Title: rpl31 – Large ribosomal subunit protein eL31 in Xenopus laevis

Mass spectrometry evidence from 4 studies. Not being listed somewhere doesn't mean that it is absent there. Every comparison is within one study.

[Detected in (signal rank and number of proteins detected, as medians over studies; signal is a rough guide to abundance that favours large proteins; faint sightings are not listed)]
- oocytes  #100 of 5100 (1 study)
- animal cap blastomeres  #59 of 740 (1 study)

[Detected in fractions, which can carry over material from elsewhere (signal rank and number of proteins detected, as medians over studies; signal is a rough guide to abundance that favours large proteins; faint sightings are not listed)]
- egg extract, chromatin  #140 of 500 (1 study)
- egg extract, sucrose gradient fraction  #590 of 2000 (1 study)